**Uncharacterized protein YafS (yafS), Escherichia coli [P75672]**

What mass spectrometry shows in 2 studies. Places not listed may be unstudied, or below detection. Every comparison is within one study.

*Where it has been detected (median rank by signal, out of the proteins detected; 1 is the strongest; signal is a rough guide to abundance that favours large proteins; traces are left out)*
* cultured cells | rank 1500 of 2200 (1 study)
* biofilm | rank 1700 of 2500 (1 study)

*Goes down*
* Escherichia coli K-12 MG1655 cells grown in Gutnick minimal medium and nitrogen-starved for 24 h | hfq deletion vs wild type | 1.3-fold (n=3)